== TFAM, Transcription factor A, mitochondrial in Macaca mulatta ==

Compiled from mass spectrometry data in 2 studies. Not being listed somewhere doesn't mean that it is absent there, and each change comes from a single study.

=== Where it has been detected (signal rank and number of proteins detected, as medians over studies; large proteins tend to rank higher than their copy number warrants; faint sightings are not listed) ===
* superior temporal gyrus — no. 780 of 6000 (1 study)
* adrenal gland — no. 860 of 7100 (1 study)
* heart — no. 660 of 3300 (1 study)
* frontal pole — no. 890 of 6000 (1 study)
* supramarginal gyrus — no. 940 of 6200 (1 study)
* hippocampus — no. 930 of 5800 (1 study)
* kidney — no. 1000 of 5900 (1 study)
* hypothalamus — no. 1100 of 6100 (1 study)
* thymus — no. 1200 of 6800 (1 study)
* duodenum — no. 1100 of 5900 (1 study)
* fallopian tube — no. 1200 of 6400 (1 study)
* spleen — no. 1200 of 6400 (1 study)
* ovary — no. 1100 of 4400 (1 study)
* pituitary gland — no. 1400 of 7200 (1 study)
* liver — no. 1100 of 4900 (1 study)
* ileocecum — no. 1300 of 5300 (1 study)
* uterus — no. 1400 of 4800 (1 study)
* stomach — no. 1600 of 6600 (1 study)
* cecum — no. 1700 of 6500 (1 study)
* femoral artery — no. 1400 of 3500 (1 study)
* pancreas — no. 1800 of 5300 (1 study)
* aortic arch — no. 1800 of 4800 (1 study)
* facial skin — no. 1500 of 3400 (1 study)
* skeletal muscle — no. 1300 of 2000 (1 study)
* femoral vein — no. 1600 of 3300 (1 study)
* lung — no. 2300 of 6200 (1 study)
* thyroid gland — no. 2200 of 5000 (1 study)
* carotid artery — no. 2800 of 4500 (1 study)

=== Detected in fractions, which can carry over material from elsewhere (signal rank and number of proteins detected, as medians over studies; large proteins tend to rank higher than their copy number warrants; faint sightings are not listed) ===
* prefrontal cortex, heat-stable fraction — no. 200 of 1200 (1 study)